# Proteome of laser-microdissected glomeruli from young adult human kidneys in a second cohort [1-273 of 6019]

Non-sclerosed, non-ischemic glomeruli were isolated by laser capture microdissection from the superficial cortex of formalin-fixed, paraffin-embedded tissue. The tissue was taken from kidneys removed for a tumour in adults younger than 50. This second group of patients was collected to confirm age-related differences found in a first, larger group. Proteins were quantified by label-free data-independent mass spectrometry.

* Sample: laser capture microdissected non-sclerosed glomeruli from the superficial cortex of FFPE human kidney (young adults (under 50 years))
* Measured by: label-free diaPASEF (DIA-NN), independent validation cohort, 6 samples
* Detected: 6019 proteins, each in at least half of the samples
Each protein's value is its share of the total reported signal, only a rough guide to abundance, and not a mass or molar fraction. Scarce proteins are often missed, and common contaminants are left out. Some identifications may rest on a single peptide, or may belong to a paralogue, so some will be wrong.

rank	gene name	accession	protein name	abundance (ppm)
1	H4C1	P62805	Histone H4	13000
2	ACTB	P60709	Actin, cytoplasmic 1	10000
3	HBB	P68871	Hemoglobin subunit beta	9300
4	H2BC1	Q96A08	Histone H2B type 1-A	9200
5	VIM	P08670	Vimentin	7000
6	HBA1	P69905	Hemoglobin subunit alpha	7000
7	ACTN4	O43707	Alpha-actinin-4	6900
8	H2AZ1	P0C0S5	Histone H2A.Z	6400
9	VTN	P04004	Vitronectin	6000
10	LAMB2	P55268	Laminin subunit beta-2	5700
11	H1-2	P16403	Histone H1.2	5500
12	GAPDH	P04406	Glyceraldehyde-3-phosphate dehydrogenase	5400
13	ALB	P02768	Albumin	5300
14	MSN	P26038	Moesin	5100
15	AGRN	O00468	Agrin	5000
16	RPS27A	P62979	Ubiquitin-ribosomal protein eS31 fusion protein	4700
17	COL6A3	P12111	Collagen alpha-3(VI) chain	4700
18	TUBA1C	Q9BQE3	Tubulin alpha-1C chain	4500
19	TPM4	P67936	Tropomyosin alpha-4 chain	4500
20	LAMA5	O15230	Laminin subunit alpha-5	4400
21	ANXA5	P08758	Annexin A5	4400
22	TUBB	P07437	Tubulin beta chain	4300
23	PODXL	O00592	Podocalyxin	4200
24	MYL6	P60660	Myosin light polypeptide 6	4100
25	HSPA8	P11142	Heat shock cognate 71 kDa protein	4000
26	MYH9	P35579	Myosin-9	3900
27	MAL2	Q969L2	Protein MAL2	3900
28	COL6A2	P12110	Collagen alpha-2(VI) chain	3900
29	PDLIM2	Q96JY6	PDZ and LIM domain protein 2	3800
30	PRDX6	P30041	Peroxiredoxin-6	3800
31	ATP5F1B	P06576	ATP synthase F(1) complex subunit beta, mitochondrial	3700
32	PRDX1	Q06830	Peroxiredoxin-1	3700
33	COL4A1	P02462	Collagen alpha-1(IV) chain	3600
34	C3	P01024	Complement C3	3600
35	LAMC1	P11047	Laminin subunit gamma-1	3600
36	EEF1A1	P68104	Elongation factor 1-alpha 1	3500
37	ANXA2	P07355	Annexin A2	3300
38	TUBB4B	P68371	Tubulin beta-4B chain	3300
39	HNRNPA2B1	P22626	Heterogeneous nuclear ribonucleoproteins A2/B1	3300
40	HSPB1	P04792	Heat shock protein beta-1	3100
41	COL4A4	P53420	Collagen alpha-4(IV) chain	3000
42	NES	P48681	Nestin	3000
43	COL18A1	P39060	Collagen alpha-1(XVIII) chain	3000
44	SYNPO	Q8N3V7	Synaptopodin	2900
45	HSP90B1	P14625	Endoplasmin	2900
46	HSPG2	P98160	Basement membrane-specific heparan sulfate proteoglycan core protein	2800
47	LMNA	P02545	Prelamin-A/C	2800
48	AMBP	P02760	Protein AMBP	2800
49	COL6A1	P12109	Collagen alpha-1(VI) chain	2700
50	GSN	P06396	Gelsolin	2600
51	ENO1	P06733	Alpha-enolase	2600
52	FLNA	P21333	Filamin-A	2600
53	PEBP1	P30086	Phosphatidylethanolamine-binding protein 1	2600
54	H3-7	Q5TEC6	Histone H3-7	2600
55	PPIA	P62937	Peptidyl-prolyl cis-trans isomerase A	2500
56	HBD	P02042	Hemoglobin subunit delta	2500
57	PGK1	P00558	Phosphoglycerate kinase 1	2400
58	APCS	P02743	Serum amyloid P-component	2400
59	NID1	P14543	Nidogen-1	2400
60	PLS3	P13797	Plastin-3	2400
61	S100A6	P06703	Protein S100-A6	2400
62	LGALS1	P09382	Galectin-1	2300
63	ALDOB	P05062	Fructose-bisphosphate aldolase B	2300
64	IGKC	P01834	Immunoglobulin kappa constant	2200
65	CLIC1	O00299	Chloride intracellular channel protein 1	2200
66	APOA1	P02647	Apolipoprotein A-I	2200
67	YWHAZ	P63104	14-3-3 protein zeta/delta	2100
68	IGHG1	P01857	Immunoglobulin heavy constant gamma 1	2100
69	VCL	P18206	Vinculin	2100
70	NHERF1	O14745	Na(+)/H(+) exchange regulatory cofactor NHE-RF1	2100
71	LDHB	P07195	L-lactate dehydrogenase B chain	2000
72	PDLIM1	O00151	PDZ and LIM domain protein 1	2000
73	ARPC4	P59998	Actin-related protein 2/3 complex subunit 4	2000
74	HSP90AA1	P07900	Heat shock protein HSP 90-alpha	2000
75	MYL12B	O14950	Myosin regulatory light chain 12B	2000
76	MRTO4	Q9UKD2	mRNA turnover protein 4 homolog	1900
77	COL4A2	P08572	Collagen alpha-2(IV) chain	1900
78	FN1	P02751	Fibronectin	1900
79	IGHG2	P01859	Immunoglobulin heavy constant gamma 2	1900
80	ATP5F1A	P25705	ATP synthase F(1) complex subunit alpha, mitochondrial	1900
81	ATP1B1	P05026	Sodium/potassium-transporting ATPase subunit beta-1	1900
82	BCAM	P50895	Basal cell adhesion molecule	1800
83	PLEC	Q15149	Plectin	1800
84	EZR	P15311	Ezrin	1800
85	PDIA3	P30101	Protein disulfide-isomerase A3	1800
86	HSP90AB1	P08238	Heat shock protein HSP 90-beta	1800
87	SELENBP1	Q13228	Methanethiol oxidase	1700
88	SLC25A3	Q00325	Solute carrier family 25 member 3	1700
89	ANXA6	P08133	Annexin A6	1700
90	MYO1C	O00159	Unconventional myosin-Ic	1700
91	ANXA1	P04083	Annexin A1	1700
92	RSU1	Q15404	Ras suppressor protein 1	1700
93	MME	P08473	Neprilysin	1700
94	HSPA1A	P0DMV8	Heat shock 70 kDa protein 1A	1700
95	IGHA1	P01876	Immunoglobulin heavy constant alpha 1	1700
96	TPI1	P60174	Triosephosphate isomerase	1700
97	CALM1	P0DP23	Calmodulin-1	1600
98	EHD3	Q9NZN3	EH domain-containing protein 3	1600
99	PKM	P14618	Pyruvate kinase PKM	1600
100	RTN4	Q9NQC3	Reticulon-4	1600
101	NHERF2	Q15599	Na(+)/H(+) exchange regulatory cofactor NHE-RF2	1600
102	AFG2B	Q9BVQ7	ATPase family gene 2 protein homolog B	1600
103	TAGLN2	P37802	Transgelin-2	1600
104	TPM1	P09493	Tropomyosin alpha-1 chain	1600
105	HMGB1	P09429	High mobility group protein B1	1600
106	RRAS	P10301	Ras-related protein R-Ras	1600
107	ACTG2	P63267	Actin, gamma-enteric smooth muscle	1500
108	TJP1	Q07157	Tight junction protein 1	1500
109	ACY1	Q03154	Aminoacylase-1	1500
110	PARK7	Q99497	Parkinson disease protein 7	1500
111	PDLIM7	Q9NR12	PDZ and LIM domain protein 7	1500
112	DEFA1	P59665	Neutrophil defensin 1	1500
113	ACTG1	P63261	Actin, cytoplasmic 2	1500
114	YWHAE	P62258	14-3-3 protein epsilon	1500
115	COL4A5	P29400	Collagen alpha-5(IV) chain	1400
116	RPSA	P08865	Small ribosomal subunit protein uS2	1400
117	CSRP1	P21291	Cysteine and glycine-rich protein 1	1400
118	ARPC2	O15144	Actin-related protein 2/3 complex subunit 2	1400
119	CAP1	Q01518	Adenylyl cyclase-associated protein 1	1400
120	EEF1G	P26641	Elongation factor 1-gamma	1400
121	GSTO1	P78417	Glutathione S-transferase omega-1	1400
122	LDHA	P00338	L-lactate dehydrogenase A chain	1400
123	CALD1	Q05682	Caldesmon	1400
124	FGB	P02675	Fibrinogen beta chain	1400
125	IDH2	P48735	Isocitrate dehydrogenase [NADP], mitochondrial	1400
126	TPM3	P06753	Tropomyosin alpha-3 chain	1400
127	TMSB4X	P62328	Thymosin beta-4	1400
128	IQGAP2	Q13576	Ras GTPase-activating-like protein IQGAP2	1400
129	VCP	P55072	Transitional endoplasmic reticulum ATPase	1300
130	TLN1	Q9Y490	Talin-1	1300
131	DPYSL2	Q16555	Dihydropyrimidinase-related protein 2	1300
132	PRDX2	P32119	Peroxiredoxin-2	1300
133	MDH1	P40925	Malate dehydrogenase, cytoplasmic	1300
134	SPTAN1	Q13813	Spectrin alpha chain, non-erythrocytic 1	1300
135	COL1A1	P02452	Collagen alpha-1(I) chain	1300
136	PDLIM5	Q96HC4	PDZ and LIM domain protein 5	1300
137	PAFAH1B2	P68402	Platelet-activating factor acetylhydrolase IB subunit alpha2	1300
138	GNAI2	P04899	Guanine nucleotide-binding protein G(i) subunit alpha-2	1300
139	CALB1	P05937	Calbindin	1300
140	AHNAK	Q09666	Neuroblast differentiation-associated protein AHNAK	1300
141	FBN1	P35555	Fibrillin-1	1300
142	SERPINA1	P01009	Alpha-1-antitrypsin	1300
143	TF	P02787	Serotransferrin	1300
144	HNRNPK	P61978	Heterogeneous nuclear ribonucleoprotein K	1300
145	ARHGDIA	P52565	Rho GDP-dissociation inhibitor 1	1300
146	ITGA3	P26006	Integrin alpha-3	1300
147	ALDOA	P04075	Fructose-bisphosphate aldolase A	1300
148	FABP1	P07148	Fatty acid-binding protein, liver	1300
149	ITGB1	P05556	Integrin beta-1	1200
150	MT-CO2	P00403	Cytochrome c oxidase subunit 2	1200
151	TTR	P02766	Transthyretin	1200
152	KIF20B	Q96Q89	Kinesin-like protein KIF20B	1200
153	NPHS2	Q9NP85	Podocin	1200
154	SPTBN1	Q01082	Spectrin beta chain, non-erythrocytic 1	1200
155	CAPZA2	P47755	F-actin-capping protein subunit alpha-2	1200
156	NQO1	P15559	NAD(P)H dehydrogenase [quinone] 1	1200
157	CYB5R3	P00387	NADH-cytochrome b5 reductase 3	1200
158	HLA-A	P04439	HLA class I histocompatibility antigen, A alpha chain	1200
159	C9	P02748	Complement component C9	1200
160	PRDX5	P30044	Peroxiredoxin-5, mitochondrial	1200
161	CTTN	Q14247	Src substrate cortactin	1200
162	TNS2	Q63HR2	Tensin-2	1200
163	HADHB	P55084	Trifunctional enzyme subunit beta, mitochondrial	1200
164	ATP1A1	P05023	Sodium/potassium-transporting ATPase subunit alpha-1	1100
165	CNDP2	Q96KP4	Cytosolic non-specific dipeptidase	1100
166	F9	P00740	Coagulation factor IX	1100
167	ASS1	P00966	Argininosuccinate synthase	1100
168	WDR1	O75083	WD repeat-containing protein 1	1100
169	PFN1	P07737	Profilin-1	1100
170	CPNE3	O75131	Copine-3	1100
171	CAPN2	P17655	Calpain-2 catalytic subunit	1100
172	FGG	P02679	Fibrinogen gamma chain	1100
173	SEPTIN2	Q15019	Septin-2	1100
174	DDX39B	Q13838	Spliceosome RNA helicase DDX39B	1100
175	CLIC5	Q9NZA1	Chloride intracellular channel protein 5	1100
176	CKB	P12277	Creatine kinase B-type	1100
177	CCT8	P50990	T-complex protein 1 subunit theta	1100
178	CA1	P00915	Carbonic anhydrase 1	1000
179	LMNB2	Q03252	Lamin-B2	1000
180	AKR1A1	P14550	Aldo-keto reductase family 1 member A1	1000
181	DDX17	Q92841	Probable ATP-dependent RNA helicase DDX17	1000
182	TNS1	Q9HBL0	Tensin-1	1000
183	RPS9	P46781	Small ribosomal subunit protein uS4	1000
184	COL1A2	P08123	Collagen alpha-2(I) chain	1000
185	RNH1	P13489	Ribonuclease inhibitor	1000
186	APOE	P02649	Apolipoprotein E	1000
187	MIF	P14174	Macrophage migration inhibitory factor	1000
188	HSPA12A	O43301	Heat shock 70 kDa protein 12A	1000
189	H2AC21	Q8IUE6	Histone H2A type 2-B	1000
190	FTL	P02792	Ferritin light chain	990
191	HNRNPD	Q14103	Heterogeneous nuclear ribonucleoprotein D0	990
192	TTN	Q8WZ42	Titin	990
193	HP1BP3	Q5SSJ5	Heterochromatin protein 1-binding protein 3	970
194	ALDH9A1	P49189	4-trimethylaminobutyraldehyde dehydrogenase	960
195	ALDH2	P05091	Aldehyde dehydrogenase, mitochondrial	960
196	CRB2	Q5IJ48	Protein crumbs homolog 2	950
197	COL4A3	Q01955	Collagen alpha-3(IV) chain	950
198	MYO1B	O43795	Unconventional myosin-Ib	940
199	DDAH1	O94760	N(G),N(G)-dimethylarginine dimethylaminohydrolase 1	930
200	FTH1	P02794	Ferritin heavy chain	920
201	HSPE1	P61604	10 kDa heat shock protein, mitochondrial	920
202	ORM1	P02763	Alpha-1-acid glycoprotein 1	920
203	HLA-DRA	P01903	HLA class II histocompatibility antigen, DR alpha chain	910
204	ZYX	Q15942	Zyxin	910
205	PRDX3	P30048	Thioredoxin-dependent peroxide reductase, mitochondrial	910
206	GOT2	P00505	Aspartate aminotransferase, mitochondrial	910
207	H1-0	P07305	Histone H1.0	900
208	CLU	P10909	Clusterin	900
209	CBR1	P16152	Carbonyl reductase [NADPH] 1	890
210	SERPINB6	P35237	Serpin B6	890
211	HP	P00738	Haptoglobin	890
212	HNRNPU	Q00839	Heterogeneous nuclear ribonucleoprotein U	880
213	UBA1	P22314	Ubiquitin-like modifier-activating enzyme 1	880
214	PFN2	P35080	Profilin-2	880
215	MYH10	P35580	Myosin-10	870
216	A2M	P01023	Alpha-2-macroglobulin	870
217	PURA	Q00577	Transcriptional activator protein Pur-alpha	870
218	CORO1B	Q9BR76	Coronin-1B	850
219	ARF3	P61204	ADP-ribosylation factor 3	850
220	LGALS3BP	Q08380	Galectin-3-binding protein	840
221	C4A	P0C0L4	Complement C4-A	840
222	PGAM1	P18669	Phosphoglycerate mutase 1	840
223	RAB1A	P62820	Ras-related protein Rab-1A	830
224	LAMP2	P13473	Lysosome-associated membrane glycoprotein 2	830
225	ERH	P84090	Enhancer of rudimentary homolog	820
226	SYNCRIP	O60506	Heterogeneous nuclear ribonucleoprotein Q	820
227	SRSF3	P84103	Serine/arginine-rich splicing factor 3	820
228	HNRNPM	P52272	Heterogeneous nuclear ribonucleoprotein M	820
229	FBLN1	P23142	Fibulin-1	810
230	TUBA4A	P68366	Tubulin alpha-4A chain	810
231	HSPA5	P11021	Endoplasmic reticulum chaperone BiP	810
232	HNRNPA1	P09651	Heterogeneous nuclear ribonucleoprotein A1	800
233	H2BC12	O60814	Histone H2B type 1-K	800
234	SERPINB9	P50453	Serpin B9	800
235	TGM2	P21980	Protein-glutamine gamma-glutamyltransferase 2	800
236	CA2	P00918	Carbonic anhydrase 2	800
237	EIF4A2	Q14240	Eukaryotic initiation factor 4A-II	780
238	PHB1	P35232	Prohibitin 1	770
239	ACTA1	P68133	Actin, alpha skeletal muscle	770
240	HADHA	P40939	Trifunctional enzyme subunit alpha, mitochondrial	770
241	S100A8	P05109	Protein S100-A8	770
242	DES	P17661	Desmin	770
243	MPO	P05164	Myeloperoxidase	770
244	PGLS	O95336	6-phosphogluconolactonase	770
245	APRT	P07741	Adenine phosphoribosyltransferase	760
246	PTPRO	Q16827	Receptor-type tyrosine-protein phosphatase O	760
247	CAT	P04040	Catalase	760
248	LYZ	P61626	Lysozyme C	760
249	SORBS3	O60504	Vinexin	750
250	ESD	P10768	S-formylglutathione hydrolase	750
251	PRKAR2A	P13861	cAMP-dependent protein kinase type II-alpha regulatory subunit	750
252	GSTA2	P09210	Glutathione S-transferase A2	750
253	TUBB2A	Q13885	Tubulin beta-2A chain	740
254	QPRT	Q15274	Nicotinate-nucleotide pyrophosphorylase [carboxylating]	740
255	NPNT	Q6UXI9	Nephronectin	740
256	SLC25A5	P05141	ADP/ATP translocase 2	740
257	VAT1	Q99536	Synaptic vesicle membrane protein VAT-1 homolog	740
258	MYLK	Q15746	Myosin light chain kinase, smooth muscle	740
259	YWHAB	P31946	14-3-3 protein beta/alpha	740
260	MAP4	P27816	Microtubule-associated protein 4	730
261	HPX	P02790	Hemopexin	730
262	FERMT2	Q96AC1	Fermitin family homolog 2	730
263	TINAGL1	Q9GZM7	Tubulointerstitial nephritis antigen-like	730
264	RAC1	P63000	Ras-related C3 botulinum toxin substrate 1	720
265	SERPINC1	P01008	Antithrombin-III	720
266	HSPA9	P38646	Stress-70 protein, mitochondrial	720
267	ETHE1	O95571	Persulfide dioxygenase ETHE1, mitochondrial	720
268	ACTBL2	Q562R1	Beta-actin-like protein 2	720
269	PSMC3	P17980	26S proteasome regulatory subunit 6A	710
270	RPS14	P62263	Small ribosomal subunit protein uS11	710
271	TKT	P29401	Transketolase	710
272	GATM	P50440	Glycine amidinotransferase, mitochondrial	710
273	SLC4A1	P02730	Band 3 anion transport protein	710

Podocyte proteins such as podocalyxin, synaptopodin and nestin appear among the abundant rows, alongside basement membrane components like laminin β2 and α5, agrin, perlecan and collagen IV. Hemoglobin, albumin, vitronectin and complement C3 largely reflect blood and plasma in the glomerular capillaries. The donors had kidney tumours, so the tissue may not represent entirely typical kidneys.